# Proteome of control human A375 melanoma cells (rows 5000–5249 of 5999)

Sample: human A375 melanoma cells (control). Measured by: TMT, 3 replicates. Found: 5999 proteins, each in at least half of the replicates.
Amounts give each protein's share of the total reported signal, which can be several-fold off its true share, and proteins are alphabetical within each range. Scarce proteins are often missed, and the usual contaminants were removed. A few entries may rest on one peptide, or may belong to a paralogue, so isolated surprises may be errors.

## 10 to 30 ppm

| id | name |
| --- | --- |
| A0A140VJP8 | Metallothionein |
| A0A140VK09 | Testicular secretory protein Li 9 |
| A0A140VKD3 | Testis tissue sperm-binding protein Li 50e |
| A0A1U9X7U8 | (3R)-3-hydroxyacyl-CoA dehydrogenase |
| A0A384MDZ8 | aldehyde dehydrogenase (NAD(+)) |
| A8K0J3 | cDNA FLJ76732, highly similar to Homo sapiens TAO kinase 3 (TAOK3), mRNA |
| A8K2S7 | Ubiquitin-associated domain-containing protein 2 |
| A8K2T5 | cDNA FLJ77047, highly similar to Homo sapiens zinc finger protein 217 (ZNF217), mRNA |
| A8K454 | cDNA FLJ78187, highly similar to Homo sapiens calmegin, mRNA |
| A8K586 | AP-3 complex subunit beta |
| A8K962 | cDNA FLJ77827, highly similar to Human upstream binding factor (hUBF) |
| A8K9U1 | cDNA FLJ76468, highly similar to Homo sapiens cullin 7 (CUL7), mRNA |
| ACBD6 | Acyl-CoA-binding domain-containing protein 6 |
| ACOX3 | Peroxisomal acyl-coenzyme A oxidase 3 |
| ACTR3B | Actin-related protein 3B |
| AF1Q | Protein AF1q |
| AIFM2 | Ferroptosis suppressor protein 1 |
| AJUBA | LIM domain-containing protein ajuba |
| ALG10 | dolichyl-P-Glc:Glc2Man9GlcNAc2-PP-dolichol alpha-1,2-glucosyltransferase |
| ALG11 | GDP-Man:Man(3)GlcNAc(2)-PP-Dol alpha-1,2-mannosyltransferase |
| ANKRD16 | Ankyrin repeat domain-containing protein 16 |
| ANTXR1 | Anthrax toxin receptor 1 |
| ARHGEF28 | ARHGEF28 |
| ATP11C | Phospholipid-transporting ATPase |
| B2R745 | Zinc transporter 9 |
| B2R8W8 | Ras-related protein Rab-3 |
| B3KMN2 | cDNA FLJ11695 fis, clone HEMBA1005019, highly similar to Homo sapiens SCC-112 protein (SCC-112), mRNA |
| B3KMW0 | Conserved oligomeric Golgi complex subunit 5 |
| B3KP18 | cDNA FLJ30946 fis, clone FEBRA2007622, highly similar to RAD50-interacting protein 1 |
| B3KPB8 | Receptor for retinol uptake STRA6 |
| B3KT21 | BH3-interacting domain death agonist |
| B3KTB6 | cDNA FLJ38014 fis, clone CTONG2012607 |
| B3KY92 | cDNA FLJ16115 fis, clone ADRGL2000042, highly similar to Homo sapiens TSPY-like 2 (TSPYL2), mRNA |
| B4DET6 | cDNA FLJ59314, highly similar to UV radiation resistance-associated gene protein |
| B4DEZ1 | Exocyst complex component |
| B4DF47 | Protein misato homolog 1 |
| B4DGE7 | cDNA FLJ61235, weakly similar to WD repeat protein YBL104C |
| B4DKZ1 | cDNA FLJ55090 |
| B4DPY0 | Glutathione peroxidase |
| B4DT65 | cDNA FLJ58619, highly similar to YTH domain protein 1 |
| B4DUW5 | cDNA FLJ52768, highly similar to TOM1-like 1 protein |
| B4DWB0 | cDNA FLJ59772, highly similar to Nucleotide-binding protein-like |
| B4DX61 | M-phase inducer phosphatase |
| B4DYD9 | cDNA FLJ61465, highly similar to Homo sapiens vacuolar protein sorting 37C (VPS37C), mRNA |
| B4E0X8 | cDNA FLJ61021, highly similar to Far upstream element-binding protein 1 |
| B4E0Z9 | cDNA FLJ52382, highly similar to Transforming acidic coiled-coil-containing protein 1 |
| B4E2W3 | cDNA FLJ58232, highly similar to Transducin-like enhancer protein 3 |
| B4E3Q1 | cDNA FLJ61580, highly similar to Calsyntenin-1 |
| B7Z201 | cDNA FLJ61224 |
| B7Z363 | cDNA FLJ58775 |
| B7Z3K3 | Inositol-3-phosphate synthase 1 |
| B7Z7S1 | cDNA FLJ61721, highly similar to Homo sapiens ring finger protein 17 (RNF17), mRNA |
| BAD | BCL2-antagonist of cell death, isoform CRA_c |
| BORCS5 | BLOC-1-related complex subunit 5 |
| BORCS7-ASMT | BLOC-1-related complex subunit 7 |
| BORCS8 | BLOC-1-related complex subunit 8 |
| C17orf75 | Protein Njmu-R1 |
| C3orf63 | Chromosome 3 open reading frame 63, isoform CRA_b |
| CALR3 | Calreticulin-3 |
| CAMLG | Guided entry of tail-anchored proteins factor CAMLG |
| CARMIL1 | F-actin-uncapping protein LRRC16A |
| CDC42BPB | non-specific serine/threonine protein kinase |
| CDC42EP2 | Cdc42 effector protein 2 |
| CHCHD4 | Coiled-coil-helix-coiled-coil-helix domain containing 4, isoform CRA_a |
| CHMP1B | Charged multivesicular body protein 1b |
| CHPF2 | Hexosyltransferase |
| CLP1 | Polyribonucleotide 5'-hydroxyl-kinase Clp1 |
| CNST | Consortin |
| COMMD1 | COMM domain-containing protein 1 |
| CORO2B | Coronin-2B |
| CYB561 | Transmembrane ascorbate-dependent reductase CYB561 |
| DCC1 | Sister chromatid cohesion protein DCC1 |
| DDHD2 | Triacylglycerol hydrolase DDHD2 |
| DENND4A | C-myc promoter-binding protein |
| DENND6A | Protein DENND6A |
| DGKZ | DGKZ protein |
| DHX40 | Probable ATP-dependent RNA helicase DHX40 |
| DKFZp547A0616 | Ras-related protein Rap-2 |
| DNM1L | Dynamin-1-like protein |
| DNM3 | dynamin GTPase |
| DNTTIP1 | Deoxynucleotidyltransferase terminal-interacting protein 1 |
| DPM3 | Dolichol-phosphate mannosyltransferase subunit 3 |
| DTNA | Dystrobrevin |
| DVL2 | Segment polarity protein dishevelled homolog DVL-2 |
| E2F4 | Transcription factor E2F4 |
| EI24 | Etoposide-induced protein 2.4 homolog |
| EPHX4 | Epoxide hydrolase 4 |
| EPM2AIP1 | EPM2A-interacting protein 1 |
| F8A1 | 40-kDa huntingtin-associated protein |
| FAM3A | Protein FAM3A |
| FBXL12 | F-box/LRR-repeat protein 12 |
| FDX2 | Ferredoxin-2, mitochondrial |
| FLJ00144 | FLJ00144 protein |
| FLJ10769 | ATP-dependent (S)-NAD(P)H-hydrate dehydratase |
| FMC1 | Protein FMC1 homolog |
| FPGT | Fucose-1-phosphate guanylyltransferase |
| FSD1 | Fibronectin type III and SPRY domain-containing protein 1 |
| FTL | Ferritin |
| FUBP1 | Far upstream element-binding protein 1 |
| GALNS | N-acetylgalactosamine-6-sulfatase |
| GALNT14 | Polypeptide N-acetylgalactosaminyltransferase 14 |
| GATD1 | Glutamine amidotransferase-like class 1 domain-containing protein 1 |
| GGA1 | ADP-ribosylation factor-binding protein GGA1 |
| GLCE | D-glucuronyl C5-epimerase |
| GLE1 | mRNA export factor GLE1 |
| GMEB1 | Glucocorticoid modulatory element binding protein 1, isoform CRA_a |
| GPATCH2 | G patch domain-containing protein 2 |
| GPX7 | Glutathione peroxidase 7 |
| GRB10 | Growth factor receptor-bound protein 10 |
| GTPBP2 | GTP binding protein 2, isoform CRA_a |
| GTPBP3 | 5-taurinomethyluridine-[tRNA] synthase subunit GTPB3, mitochondrial |
| H0YHG0 | DJC14 protein |
| H7C0S8 | Argininosuccinate lyase |
| HAUS1 | HAUS augmin-like complex subunit 1 |
| HDHD2 | Haloacid dehalogenase-like hydrolase domain-containing protein 2 |
| HMGXB4 | HMG domain-containing protein 4 |
| HSP90AB4P | Putative heat shock protein HSP 90-beta 4 |
| ID1 | DNA-binding protein inhibitor ID-1 |
| IHPK1 | Kinase |
| ING5 | Inhibitor of growth protein 5 |
| INPP5D | Phosphatidylinositol 3,4,5-trisphosphate 5-phosphatase 1 |
| INTS6L | DEAD/H (Asp-Glu-Ala-Asp/His) box polypeptide 26B, isoform CRA_b |
| IRAK1 | Interleukin-1 receptor-associated kinase 1 |
| ISG20L2 | Interferon-stimulated 20 kDa exonuclease-like 2 |
| KANSL2 | KAT8 regulatory NSL complex subunit 2 |
| KATNAL1 | Katanin p60 ATPase-containing subunit A-like 1 |
| KCNAB2 | Voltage-gated potassium channel subunit beta-2 |
| KCTD1 | BTB/POZ domain-containing protein KCTD1 |
| KIAA0101 | KIAA0101 |
| LIAT1 | Protein LIAT1 |
| LIN52 | Protein lin-52 homolog |
| LRRC14 | Leucine-rich repeat-containing protein 14 |
| LTBR | Tumor necrosis factor receptor superfamily member 3 |
| MAN1A2 | Mannosyl-oligosaccharide 1,2-alpha-mannosidase IB |
| MBNL2 | Muscleblind-like 2 (Drosophila), isoform CRA_a |
| MCL1 | Induced myeloid leukemia cell differentiation protein Mcl-1 |
| MED27 | Mediator of RNA polymerase II transcription subunit 27 |
| METTL15 | 12S rRNA N(4)-cytidine methyltransferase METTL15 |
| MGA | MAX gene-associated protein |
| MGLL | Monoglyceride lipase |
| MIEN1 | Migration and invasion enhancer 1 |
| MINK1 | Misshapen-like kinase 1 |
| MLLT1 | Protein ENL |
| MMGT1 | ER membrane protein complex subunit 5 |
| MMP24OS | Protein MMP24OS |
| MRPL33 | Large ribosomal subunit protein bL33m |
| MRPL48 | Large ribosomal subunit protein mL48 |
| MYH14 | Myosin-14 |
| NAA80 | N-alpha-acetyltransferase 80 |
| NDUFS6 | NADH dehydrogenase [ubiquinone] iron-sulfur protein 6, mitochondrial |
| NHEJ1 | Non-homologous end-joining factor 1 |
| NMNAT1 | Nicotinamide-nucleotide adenylyltransferase |
| NOCT | Nocturnin |
| NOL4L | Nucleolar protein 4-like |
| NOP10 | H/ACA ribonucleoprotein complex subunit 3 |
| NUDT1 | Oxidized purine nucleoside triphosphate hydrolase |
| ORC5L | Origin recognition complex subunit 5 |
| OSBPL10 | Oxysterol-binding protein-related protein 10 |
| OXLD1 | Oxidoreductase-like domain-containing protein 1 |
| P4HA1 | Prolyl 4-hydroxylase subunit alpha-1 |
| PLOD2 | procollagen-lysine 5-dioxygenase |
| PNMA8A | Paraneoplastic antigen-like protein 8A |
| POLR2J | DNA-directed RNA polymerase II subunit RPB11-a |
| POMK | Protein O-mannose kinase |
| PPP1R9A | HCG1741805, isoform CRA_c |
| PRPF18 | Pre-mRNA-splicing factor 18 |
| PTPMT1 | Phosphatidylglycerophosphatase and protein-tyrosine phosphatase 1 |
| PTPN2 | Tyrosine-protein phosphatase non-receptor type |
| PXYLP1 | 2-phosphoxylose phosphatase 1 |
| Q13850 | Translocator protein |
| Q14617 | Interferon-inducible mRNA (cDNA 1-8) |
| Q8N4S8 | Similar to estrogen-related receptor alpha |
| Q8N9N0 | cDNA FLJ36862 fis, clone ASTRO2015529 |
| Q9NX12 | Integral membrane protein 2 |
| R9QTR3 | SSX2 |
| RAB11A | RAB11A, member RAS oncogene family, isoform CRA_a |
| RAB11B | Ras-related protein Rab-11B |
| RAB27A | Ras-related protein Rab-27A |
| RAB43 | Ras-related protein Rab-43 |
| RBM47 | RNA-binding protein 47 |
| RBM5 | RNA binding motif protein 5, isoform CRA_a |
| RBMS1 | RNA binding motif single stranded interacting protein 1 isoform 1 |
| RHOB | Rho-related GTP-binding protein RhoB |
| RNASEH2C | Ribonuclease H2 subunit C |
| RPE | ribulose-phosphate 3-epimerase |
| RPL5 | Large ribosomal subunit protein uL18 |
| SCAP | Sterol regulatory element-binding protein cleavage-activating protein |
| SDE2 | Splicing regulator SDE2 |
| SDSL | Serine dehydratase-like |
| SELENON | Selenoprotein N |
| SFN | 14-3-3 protein sigma |
| SIRT2 | NAD-dependent protein deacetylase sirtuin-2 |
| SLC12A5 | Solute carrier family 12 member 5 |
| SLC15A4 | Solute carrier family 15 member 4 |
| SLC25A46 | Mitochondrial outer membrane protein SLC25A46 |
| SLC27A3 | Long-chain fatty acid transport protein 3 |
| SLC31A1 | Copper transport protein |
| SLC6A15 | Sodium-dependent neutral amino acid transporter B(0)AT2 |
| SMG5 | Nonsense-mediated mRNA decay factor SMG5 |
| SMG7 | Nonsense-mediated mRNA decay factor SMG7 |
| SNAP91 | Synaptosomal-associated protein, 91kDa homolog (Mouse), isoform CRA_a |
| SNRNP48 | U11/U12 small nuclear ribonucleoprotein 48 kDa protein |
| SNX18 | Sorting nexin-18 |
| SSH3 | protein-serine/threonine phosphatase |
| STARD9 | StAR-related lipid transfer protein 9 |
| STAT5A | Signal transducer and activator of transcription |
| STRN4 | Striatin-4 |
| SVIP | Small VCP/p97-interacting protein |
| TAF1B | TATA box-binding protein-associated factor RNA polymerase I subunit B |
| TAF5L | TAF5-like RNA polymerase II p300/CBP-associated factor-associated factor 65 kDa subunit 5L |
| TCEAL5 | Transcription elongation factor A protein-like 5 |
| TEAD1 | Transcriptional enhancer factor TEF-1 |
| TEPSIN | AP-4 complex accessory subunit Tepsin |
| TFPI2 | Tissue factor pathway inhibitor |
| TMEM131 | Transmembrane protein 131 |
| TMEM68 | Transmembrane protein 68 |
| TMEM87B | Transmembrane protein 87B |
| TNFRSF10A | Tumor necrosis factor receptor superfamily member 10A |
| TOR1B | Torsin-1B |
| TPD52L1 | Tumor protein D53 |
| TRIM2 | Tripartite motif-containing protein 2 |
| TRIM21 | E3 ubiquitin-protein ligase TRIM21 |
| TRPV4 | Transient receptor potential cation channel subfamily V member 4 |
| TRUB2 | TruB pseudouridine (Psi) synthase homolog 2 (E. coli), isoform CRA_a |
| TSC22D1 | TSC22 domain family protein 1 |
| TSC22D4 | TSC22 domain family protein 4 |
| TTPAL | Alpha-tocopherol transfer protein-like |
| TUBA1A | Tubulin alpha-1A chain |
| TUBB4A | Tubulin beta-4A chain |
| U82 | Glycoprotein L |
| UBE2E1 | Ubiquitin-conjugating enzyme E2 E1 |
| UBTF | Nucleolar transcription factor 1 |
| UBXN8 | UBX domain-containing protein 8 |
| UGT8 | 2-hydroxyacylsphingosine 1-beta-galactosyltransferase |
| UNC93B1 | Protein unc-93 homolog B1 |
| URM1 | Ubiquitin-related modifier 1 |
| USP36 | Ubiquitin carboxyl-terminal hydrolase 36 |
| V9GZN0 | Histone H2A |
| VDAC1 | Voltage-dependent anion-selective channel protein 1 |
| VGF | Neurosecretory protein VGF |
| VPS11 | Vacuolar protein sorting-associated protein 11 homolog |
| VPS26C | Vacuolar protein sorting-associated protein 26C |
| XYLB | Xylulose kinase |
| YIPF4 | Protein YIPF4 |
| ZBTB7A | Zinc finger and BTB domain-containing protein 7A |
| ZEB1 | Zinc finger E-box-binding homeobox 1 |
| ZFAND6 | AN1-type zinc finger protein 6 |
| ZFPL1 | Zinc finger protein-like 1 |
| ZHX3 | Zinc fingers and homeoboxes protein 3 |
| ZNF827 | Zinc finger protein 827 |